# Compounds identified in dry cornstarch (Zea mays)

Dry cornstarch, the refined starch from the maize kernel endosperm, was extracted with ethanol and analysed by reverse-phase liquid chromatography with tandem mass spectrometry in positive ion mode. Compounds were named by matching fragment spectra to reference libraries.

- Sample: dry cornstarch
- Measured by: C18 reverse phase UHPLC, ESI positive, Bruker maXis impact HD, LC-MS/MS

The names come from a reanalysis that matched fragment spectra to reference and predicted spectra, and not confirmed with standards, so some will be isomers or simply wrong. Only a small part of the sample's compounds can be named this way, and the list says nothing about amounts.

- Dicoumaroylspermidine
- Diferuloylputrescine
- Diferuloylspermidine
- Tryptophan
- Tyrosine

Most matches are polyamines (putrescine and spermidine) conjugated to coumaric or ferulic acid, a class of phenolic amides characteristic of maize, which appear to survive starch refining in traces.